atpD – ATP synthase subunit beta, Proteus mirabilis

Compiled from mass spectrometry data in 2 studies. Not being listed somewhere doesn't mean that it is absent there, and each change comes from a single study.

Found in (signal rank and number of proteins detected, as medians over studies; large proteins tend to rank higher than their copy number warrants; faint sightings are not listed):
  cultured cells; no. 17 of 1700 (1 study)
  biofilm (Proteus mirabilis with Escherichia coli); no. 110 of 5300 (1 study)
  biofilm (Proteus mirabilis with Escherichia coli with Enterococcus faecalis); no. 130 of 5700 (1 study)
  biofilm (Proteus mirabilis with Enterococcus faecalis); no. 140 of 5000 (1 study)